# Trypanosoma cruzi Tc00.1047053505163.80 dolichyl-diphosphooligosaccharide--protein glycotransferase

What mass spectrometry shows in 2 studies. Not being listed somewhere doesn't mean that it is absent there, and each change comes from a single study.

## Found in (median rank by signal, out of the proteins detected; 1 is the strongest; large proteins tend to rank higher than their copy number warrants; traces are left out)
• amastigotes  no. 350 of 4700 (1 study)
• trypomastigotes  no. 360 of 3400 (1 study)
• epimastigotes  no. 820 of 7500 (1 study)
• cultured cells  no. 1000 of 1900 (1 study)